## Proteins in extracellular vesicle pellets from human blood plasma of liver cancer patients before partial hepatectomy (rows 1–233 of 933)

Extracellular vesicles were pelleted by ultracentrifugation from portal-vein plasma of patients with hepatocellular carcinoma, taken before partial liver resection. These patients did not go on to develop liver failure after surgery. Proteins were quantified from their natural, unlabelled signal alongside a heavy-labelled cell-line reference.

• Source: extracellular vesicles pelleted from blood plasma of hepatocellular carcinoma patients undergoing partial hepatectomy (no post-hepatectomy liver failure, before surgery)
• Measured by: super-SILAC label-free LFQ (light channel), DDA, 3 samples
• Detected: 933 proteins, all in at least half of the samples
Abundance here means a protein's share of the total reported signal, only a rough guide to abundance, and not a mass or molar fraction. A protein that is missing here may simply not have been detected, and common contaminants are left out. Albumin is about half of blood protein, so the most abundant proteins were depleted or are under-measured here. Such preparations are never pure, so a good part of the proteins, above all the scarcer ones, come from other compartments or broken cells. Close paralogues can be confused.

Fibrinogen beta chain (FGB): 10%, usual location: secreted; Fibrinogen gamma chain (FGG): 7.9%, usual location: secreted; Fibrinogen alpha chain (FGA): 7.9%, usual location: secreted; Albumin (ALB): 5%, usual location: secreted; Fibronectin (FN1): 4.1%, usual location: secreted and extracellular space; Immunoglobulin gamma-1 heavy chain (IGHG1): 3.7%, usual location: secreted and cell membrane; Immunoglobulin heavy constant gamma 3 (IGHG3): 3.3%, usual location: secreted and cell membrane; Immunoglobulin heavy constant gamma 2 (IGHG2): 2.8%, usual location: secreted and cell membrane; Immunoglobulin heavy constant gamma 4 (IGHG4): 2.6%, usual location: secreted and cell membrane; Immunoglobulin heavy constant mu (IGHM): 2%, usual location: secreted and cell membrane; Immunoglobulin kappa constant (IGKC): 2%, usual location: secreted and cell membrane; Immunoglobulin lambda constant 2 (IGLC2/IGLC3/IGLC6): 1.9%, usual location: secreted and cell membrane; Complement C3 (C3): 1.5%, usual location: secreted and cell surface; Immunoglobulin kappa light chain (P0DOX7): 1.4%, usual location: secreted and cell membrane; Immunoglobulin lambda-1 light chain (IGLL5/IGLC1): 1.2%, usual location: secreted and cell membrane; Immunoglobulin heavy constant alpha 1 (IGHA1): 1.2%, usual location: secreted and cell membrane; von Willebrand factor (VWF): 1.1%, usual location: secreted and extracellular space; Alpha-1-antitrypsin (SERPINA1): 0.84%, usual location: secreted and endoplasmic reticulum; Alpha-2-macroglobulin (A2M): 0.79%, usual location: secreted; Complement C1q subcomponent subunit C (C1QC): 0.78%, usual location: secreted and cell surface.
Serotransferrin (TF): 0.71%, usual location: secreted; Immunoglobulin heavy variable 3-15 (IGHV3-15): 0.7%, usual location: secreted and cell membrane; Complement C4-A (C4A): 0.68%, usual location: secreted and synapse; Complement C4-B (C4B): 0.68%, usual location: secreted and synapse; Immunoglobulin alpha-2 heavy chain (P0DOX2): 0.64%, usual location: secreted and cell membrane; Pregnancy zone protein (PZP): 0.63%, usual location: secreted; Immunoglobulin heavy variable 3-49 (IGHV3-49): 0.62%, usual location: secreted and cell membrane; Immunoglobulin heavy variable 3-74 (IGHV3-74): 0.61%, usual location: secreted and cell membrane; Immunoglobulin heavy variable 3-7 (IGHV3-7): 0.6%, usual location: secreted and cell membrane; Haptoglobin (HP): 0.58%, usual location: secreted; Immunoglobulin heavy variable 3-23 (IGHV3-23/IGHV3-66/IGHV3-53): 0.58%, usual location: secreted and cell membrane; C4b-binding protein alpha chain (C4BPA): 0.57%, usual location: secreted; Immunoglobulin heavy variable 3-72 (IGHV3-72): 0.57%, usual location: secreted and cell membrane; Immunoglobulin heavy variable 3-73 (IGHV3-73): 0.56%, usual location: secreted and cell membrane; Complement C1q subcomponent subunit B (C1QB): 0.53%, usual location: secreted and cell surface; Complement C1r subcomponent (C1R): 0.47%, usual location: secreted and cell surface; Apolipoprotein A-I (APOA1): 0.46%, usual location: secreted; Coagulation factor XIII B chain (F13B): 0.42%, usual location: secreted; Haptoglobin-related protein (HPR): 0.38%, usual location: secreted; Immunoglobulin kappa variable 4-1 (IGKV4-1): 0.36%, usual location: secreted and cell membrane.
Complement C1q subcomponent subunit A (C1QA): 0.34%, usual location: secreted and cell surface; Complement C1s subcomponent (C1S): 0.33%, usual location: secreted and cell surface; Apolipoprotein C-III (APOC3): 0.32%, usual location: secreted; Complement factor H (CFH): 0.32%, usual location: secreted; CD5 antigen-like (CD5L): 0.3%, usual location: secreted and cytoplasm; Plasminogen (PLG): 0.28%, usual location: secreted; Ceruloplasmin (CP): 0.28%, usual location: secreted; Glyceraldehyde-3-phosphate dehydrogenase (GAPDH): 0.27%, usual location: cytoplasm and cytosol; Fibulin-1 (FBLN1): 0.25%, usual location: secreted and extracellular space; Prothrombin (F2): 0.25%, usual location: secreted and extracellular space; Complement C5 (C5): 0.25%, usual location: secreted and target cell membrane; Extracellular matrix protein 1 (ECM1): 0.25%, usual location: secreted and extracellular space; Immunoglobulin kappa variable 2-28 (IGKV2-28/IGKV2D-28/IGKV2-40/…): 0.24%, usual location: secreted and cell membrane; Immunoglobulin kappa variable 3D-11 (IGKV3D-11/IGKV3-11): 0.23%, usual location: secreted and cell membrane; E3 ubiquitin-protein ligase MSL2 (MSL2): 0.23%, usual location: nucleus and chromosome; Hemopexin (HPX): 0.22%, usual location: secreted; Vitamin D-binding protein (GC): 0.21%, usual location: secreted; Vitronectin (VTN): 0.21%, usual location: secreted and extracellular space; Inter-alpha-trypsin inhibitor heavy chain H4 (ITIH4): 0.21%, usual location: secreted; Immunoglobulin kappa variable 3-20 (IGKV3-20): 0.2%, usual location: secreted and cell membrane.
Immunoglobulin lambda variable 3-25 (IGLV3-25): 0.19%, usual location: secreted and cell membrane; Immunoglobulin lambda variable 1-51 (IGLV1-51): 0.19%, usual location: secreted and cell membrane; Actin, cytoplasmic 2 (ACTG1/ACTB): 0.18%, usual location: cytoplasm and cytoskeleton; Histone H2B type 2-E (H2BC21/H2BC3/H2BC17/…): 0.18%, usual location: nucleus and chromosome; Histone H2B type 1-M (H2BC14/H2BC15/H2BC9/…): 0.18%, usual location: nucleus and chromosome; Carboxypeptidase N subunit 2 (CPN2): 0.18%, usual location: secreted; Actin, alpha cardiac muscle 1 (ACTC1/ACTA1/ACTG2/…): 0.18%, usual location: cytoplasm and cytoskeleton; Coagulation factor XIII A chain (F13A1): 0.16%, usual location: cytoplasm and secreted; Inter-alpha-trypsin inhibitor heavy chain H2 (ITIH2): 0.16%, usual location: secreted; Keratin, type II cytoskeletal 8 (KRT8): 0.16%, usual location: cytoplasm and nucleus; Complement factor B (CFB): 0.16%, usual location: secreted and cell surface; Alpha-1-antichymotrypsin (SERPINA3): 0.15%, usual location: secreted; Transthyretin (TTR): 0.15%, usual location: secreted and cytoplasm; Heat shock protein HSP 90-beta (HSP90AB1): 0.14%, usual location: cytoplasm and melanosome; Thioredoxin (TXN): 0.14%, usual location: nucleus and cytoplasm; Heat shock protein HSP 90-alpha (HSP90AA1): 0.13%, usual location: nucleus and cytoplasm; CAP-Gly domain-containing linker protein 1 (CLIP1): 0.13%, usual location: cytoplasm and cytoskeleton; Complement component C9 (C9): 0.13%, usual location: secreted and target cell membrane; Kininogen-1 (KNG1): 0.13%, usual location: secreted and extracellular space; Serum amyloid P-component (APCS): 0.12%, usual location: secreted.
Apolipoprotein A-II (APOA2): 0.12%, usual location: secreted; Vitamin K-dependent protein S (PROS1): 0.11%, usual location: secreted; Inter-alpha-trypsin inhibitor heavy chain H1 (ITIH1): 0.11%, usual location: secreted; 60 kDa heat shock protein, mitochondrial (HSPD1): 0.1%, usual location: mitochondrion; Immunoglobulin kappa variable 2-30 (IGKV2-30/IGKV2D-30): 0.1%, usual location: secreted and cell membrane; Heat shock cognate 71 kDa protein (HSPA8): 0.1%, usual location: cytoplasm and melanosome; Keratin, type I cytoskeletal 19 (KRT19): 0.1%; Immunoglobulin kappa variable 2D-29 (IGKV2D-29/IGKV2-29/IGKV2D-26): 0.1%, usual location: secreted and cell membrane; Gelsolin (GSN): 0.098%, usual location: cytoplasm and cytoskeleton; Endoplasmic reticulum chaperone BiP (HSPA5): 0.097%, usual location: endoplasmic reticulum and melanosome; Alpha-2-HS-glycoprotein (AHSG): 0.095%, usual location: secreted; Clusterin (CLU): 0.092%, usual location: secreted and cytoplasm; Heat shock-related 70 kDa protein 2 (HSPA2): 0.09%, usual location: cytoplasm and cytoskeleton; Hemoglobin subunit beta (HBB): 0.089%; Alpha-2-antiplasmin (SERPINF2): 0.087%, usual location: secreted; Alpha-enolase (ENO1): 0.086%, usual location: cytoplasm and cell membrane; Immunoglobulin heavy variable 2-70D (IGHV2-70D): 0.086%, usual location: secreted and cell membrane; Cell division cycle 5-like protein (CDC5L): 0.084%, usual location: nucleus and cytoplasm; Nucleophosmin (NPM1): 0.083%, usual location: nucleus and nucleolus; C4b-binding protein beta chain (C4BPB): 0.08%, usual location: secreted.
Plasma protease C1 inhibitor (SERPING1): 0.077%, usual location: secreted; Apolipoprotein B-100 (APOB): 0.077%, usual location: cytoplasm and secreted; Complement component C8 alpha chain (C8A): 0.077%, usual location: secreted and target cell membrane; Antithrombin-III (SERPINC1): 0.075%, usual location: secreted and extracellular space; Immunoglobulin heavy variable 4-34 (IGHV4-34/IGHV4-30-4/IGHV4-61/…): 0.075%, usual location: secreted and cell membrane; Immunoglobulin heavy variable 6-1 (IGHV6-1): 0.075%, usual location: secreted and cell membrane; Histone H2A type 2-C (H2AC20/H2AC18): 0.075%, usual location: nucleus and chromosome; Histone H2A type 1-C (H2AC6/H2AC14/H2AC12/…): 0.074%, usual location: nucleus and chromosome; Apolipoprotein C-II (APOC2): 0.074%, usual location: secreted; Alpha-1-acid glycoprotein 1 (ORM1): 0.073%, usual location: secreted; Alpha-1B-glycoprotein (A1BG): 0.073%, usual location: secreted; Tubulin alpha-1B chain (TUBA1B/TUBA1C): 0.072%, usual location: cytoplasm and cytoskeleton; Beta-2-glycoprotein 1 (APOH): 0.072%, usual location: secreted; Immunoglobulin heavy variable 5-10-1 (IGHV5-10-1): 0.07%, usual location: secreted and cell membrane; Cofilin-1 (CFL1): 0.069%, usual location: nucleus and cytoplasm; Elongation factor 1-alpha 1 (EEF1A1/EEF1A1P5): 0.068%, usual location: cytoplasm and nucleus; Elongation factor 1-alpha 2 (EEF1A2): 0.068%, usual location: endoplasmic reticulum; Endoplasmin (HSP90B1): 0.067%, usual location: endoplasmic reticulum and sarcoplasmic reticulum lumen; Tubulin beta chain (TUBB): 0.067%, usual location: cytoplasm and cytoskeleton; L-lactate dehydrogenase B chain (LDHB): 0.066%, usual location: cytoplasm and mitochondrion.
L-lactate dehydrogenase A chain (LDHA): 0.065%, usual location: cytoplasm; Profilin-1 (PFN1): 0.064%, usual location: cytoplasm and cytoskeleton; C-reactive protein (CRP): 0.064%, usual location: secreted; Immunoglobulin kappa variable 1D-39 (IGKV1D-39/IGKV1-39): 0.063%, usual location: secreted and cell membrane; Immunoglobulin J chain (JCHAIN): 0.062%, usual location: secreted; Peptidyl-prolyl cis-trans isomerase A (PPIA): 0.061%, usual location: cytoplasm and secreted; Apolipoprotein A-IV (APOA4): 0.059%, usual location: secreted; 10 kDa heat shock protein, mitochondrial (HSPE1): 0.059%, usual location: mitochondrion; Eukaryotic initiation factor 4A-III (EIF4A3): 0.058%, usual location: nucleus and cytoplasm; Immunoglobulin heavy variable 5-51 (IGHV5-51): 0.058%, usual location: secreted and cell membrane; Apolipoprotein C-I (APOC1): 0.057%, usual location: secreted; Immunoglobulin delta heavy chain (IGHD): 0.057%, usual location: secreted and cell membrane; Alpha-1-acid glycoprotein 2 (ORM2): 0.056%, usual location: secreted; Immunoglobulin kappa variable 3D-15 (IGKV3D-15): 0.056%, usual location: secreted and cell membrane; Complement component C7 (C7): 0.056%, usual location: secreted and target cell membrane; Heterogeneous nuclear ribonucleoprotein A0 (HNRNPA0): 0.056%, usual location: nucleus; Hemoglobin subunit alpha (HBA1): 0.056%; Tubulin beta-4B chain (TUBB4B): 0.055%, usual location: cytoplasm and cytoskeleton; Cofilin-2 (CFL2): 0.055%, usual location: nucleus and cytoplasm; Tubulin beta-2B chain (TUBB2B): 0.055%, usual location: cytoplasm and cytoskeleton.
Triosephosphate isomerase (TPI1): 0.054%, usual location: cytoplasm; Peroxiredoxin-1 (PRDX1): 0.054%, usual location: cytoplasm and melanosome; Tubulin beta-6 chain (TUBB6): 0.053%, usual location: cytoplasm and cytoskeleton; Keratin, type I cytoskeletal 18 (KRT18): 0.053%, usual location: nucleus and cytoplasm; Tubulin beta-4A chain (TUBB4A): 0.052%, usual location: cytoplasm and cytoskeleton; Phospholipid-transporting ATPase IH (ATP11A): 0.051%, usual location: cell membrane and early endosome; Elongation factor 2 (EEF2): 0.051%, usual location: cytoplasm and nucleus; Nucleolin (NCL): 0.05%, usual location: nucleus and nucleolus; Complement factor I (CFI): 0.049%, usual location: secreted and extracellular space; 14-3-3 protein zeta/delta (YWHAZ): 0.049%, usual location: cytoplasm and melanosome; Heterogeneous nuclear ribonucleoprotein A1 (HNRNPA1/HNRNPA1L2): 0.049%, usual location: nucleus and cytoplasm; Pigment epithelium-derived factor (SERPINF1): 0.048%, usual location: secreted and melanosome; Complement component C6 (C6): 0.048%, usual location: secreted and target cell membrane; Immunoglobulin lambda variable 3-10 (IGLV3-10): 0.048%, usual location: secreted and cell membrane; Histidine-rich glycoprotein (HRG): 0.047%, usual location: secreted; Immunoglobulin lambda variable 8-61 (IGLV8-61): 0.047%, usual location: secreted and cell membrane; Elongation factor 1-beta (EEF1B2): 0.047%; Apolipoprotein E (APOE): 0.046%, usual location: secreted and extracellular space; Immunoglobulin lambda variable 1-47 (IGLV1-47/IGLV1-44): 0.046%, usual location: secreted and cell membrane; Polypyrimidine tract-binding protein 1 (PTBP1): 0.046%, usual location: nucleus.
Complement component C8 gamma chain (C8G): 0.046%, usual location: secreted and target cell membrane; Tubulin alpha-4A chain (TUBA4A): 0.046%, usual location: cytoplasm and cytoskeleton; Myosin-9 (MYH9): 0.046%, usual location: cytoplasm and cytoskeleton; Eukaryotic initiation factor 4A-II (EIF4A2): 0.046%; ATP synthase F(1) complex subunit beta, mitochondrial (ATP5F1B): 0.046%, usual location: mitochondrion; Probable ATP-dependent RNA helicase DDX23 (DDX23): 0.044%, usual location: nucleus and chromosome; Tubulin beta-3 chain (TUBB3): 0.044%, usual location: cytoplasm and cytoskeleton; Nucleoside diphosphate kinase A (NME1): 0.044%, usual location: cytoplasm and nucleus; ADP/ATP translocase 2 (SLC25A5): 0.044%, usual location: mitochondrion and membrane; Eukaryotic initiation factor 4A-I (EIF4A1): 0.043%, usual location: cytoplasm and perinuclear region; GTP-binding nuclear protein Ran (RAN): 0.043%, usual location: nucleus and cytoplasm; Immunoglobulin kappa variable 2-24 (IGKV2-24): 0.043%, usual location: secreted and cell membrane; Immunoglobulin lambda variable 7-46 (IGLV7-46): 0.041%, usual location: secreted and cell membrane; Protein AMBP (AMBP): 0.041%, usual location: secreted and endoplasmic reticulum; Large ribosomal subunit protein P2 (RPLP2): 0.041%; Heat shock 70 kDa protein 6 (HSPA6/HSPA7): 0.04%; ADP/ATP translocase 3 (SLC25A6): 0.04%, usual location: mitochondrion and membrane; Peroxiredoxin-4 (PRDX4): 0.04%, usual location: cytoplasm and endoplasmic reticulum; Serum amyloid A-4 protein (SAA4): 0.04%, usual location: secreted; Heterogeneous nuclear ribonucleoproteins C1/C2 (HNRNPC): 0.039%, usual location: nucleus.
Immunoglobulin lambda variable 3-9 (IGLV3-9): 0.039%, usual location: secreted and cell membrane; Immunoglobulin lambda variable 3-19 (IGLV3-19): 0.039%, usual location: secreted and cell membrane; Heat shock 70 kDa protein 1B (HSPA1B/HSPA1A): 0.038%, usual location: cytoplasm and cytoskeleton; ADP/ATP translocase 1 (SLC25A4): 0.038%, usual location: mitochondrion and membrane; Elongation factor 1-delta (EEF1D): 0.038%, usual location: nucleus; Pyruvate kinase PKM (PKM): 0.035%, usual location: cytoplasm and nucleus; Vimentin (VIM): 0.035%, usual location: cytoplasm and cytoskeleton; Ficolin-3 (FCN3): 0.035%, usual location: secreted; Heterogeneous nuclear ribonucleoprotein K (HNRNPK): 0.035%, usual location: cytoplasm and nucleus; Retinol-binding protein 4 (RBP4): 0.035%, usual location: secreted; Galectin-3-binding protein (LGALS3BP): 0.035%, usual location: secreted and extracellular space; Immunoglobulin kappa variable 1-27 (IGKV1-27): 0.035%, usual location: secreted and cell membrane; Afamin (AFM): 0.034%, usual location: secreted; Proliferating cell nuclear antigen (PCNA): 0.034%, usual location: nucleus; Putative heat shock protein HSP 90-beta 4 (HSP90AB4P): 0.034%, usual location: cytoplasm; Methionine--tRNA ligase, cytoplasmic (MARS1): 0.034%, usual location: cytoplasm and cytosol; EGF-containing fibulin-like extracellular matrix protein 1 (EFEMP1): 0.033%, usual location: secreted and extracellular space; Large ribosomal subunit protein uL3 (RPL3): 0.033%, usual location: nucleus and nucleolus; ATP-dependent RNA helicase A (DHX9): 0.033%, usual location: nucleus and nucleoplasm; Immunoglobulin lambda variable 3-21 (IGLV3-21): 0.032%, usual location: secreted and cell membrane.
Fibulin-5 (FBLN5): 0.032%, usual location: secreted and extracellular space; Immunoglobulin kappa variable 1-8 (IGKV1-8/IGKV1-9): 0.031%, usual location: secreted and cell membrane; Complement component C8 beta chain (C8B): 0.031%, usual location: secreted and target cell membrane; Immunoglobulin heavy variable 1-69 (IGHV1-69): 0.031%, usual location: secreted and cell membrane; Inter-alpha-trypsin inhibitor heavy chain H3 (ITIH3): 0.03%, usual location: secreted; Superoxide dismutase [Cu-Zn] (SOD1): 0.03%, usual location: cytoplasm and nucleus; 14-3-3 protein sigma (SFN): 0.03%, usual location: cytoplasm and nucleus; Glutathione peroxidase 3 (GPX3): 0.029%, usual location: secreted; Annexin A5 (ANXA5): 0.029%; Coatomer subunit gamma-1 (COPG1): 0.029%, usual location: cytoplasm and Golgi; Stathmin (STMN1): 0.029%, usual location: cytoplasm and cytoskeleton; Peroxiredoxin-2 (PRDX2): 0.029%, usual location: cytoplasm; Stathmin-2 (STMN2): 0.029%, usual location: cytoplasm and perinuclear region; 14-3-3 protein gamma (YWHAG): 0.029%, usual location: cytoplasm and cytosol; Phosphoglycerate kinase 1 (PGK1): 0.029%, usual location: cytoplasm and cytosol; Myosin light polypeptide 6 (MYL6): 0.029%; D-3-phosphoglycerate dehydrogenase (PHGDH): 0.028%; Fructose-bisphosphate aldolase A (ALDOA): 0.028%, usual location: cytoplasm and myofibril; Angiotensinogen (AGT): 0.028%, usual location: secreted; Protein disulfide-isomerase A3 (PDIA3): 0.028%, usual location: endoplasmic reticulum and melanosome.
Prohibitin-2 (PHB2): 0.028%, usual location: mitochondrion and cytoplasm; Annexin A2 (ANXA2/ANXA2P2): 0.028%, usual location: secreted and extracellular space; 14-3-3 protein epsilon (YWHAE): 0.028%, usual location: nucleus and cytoplasm; Protein disulfide-isomerase (P4HB): 0.027%, usual location: endoplasmic reticulum and melanosome; Importin-5 (IPO5): 0.027%, usual location: cytoplasm and nucleus; Apolipoprotein L1 (APOL1): 0.026%, usual location: secreted; T-complex protein 1 subunit gamma (CCT3): 0.026%, usual location: cytoplasm; Malate dehydrogenase, mitochondrial (MDH2): 0.026%, usual location: mitochondrion; 14-3-3 protein theta (YWHAQ): 0.026%, usual location: cytoplasm; 14-3-3 protein eta (YWHAH): 0.026%; 14-3-3 protein beta/alpha (YWHAB): 0.026%, usual location: cytoplasm and melanosome; Ras-related protein Rab-13 (RAB13): 0.026%, usual location: cell membrane and cytoplasmic vesicle membrane; Ras-related protein Rab-1A (RAB1A): 0.026%, usual location: Golgi and endoplasmic reticulum.

Abundant plasma proteins lead the list: fibrinogen chains, albumin, fibronectin, immunoglobulins and complement components such as C3 and C1q. A single ultracentrifugation step co-pellets such proteins, and also protein aggregates and lipoproteins, with the vesicles, so this is a crude vesicle preparation rather than pure vesicle cargo. Cellular proteins such as GAPDH, tubulin and ATP synthase appear much further down.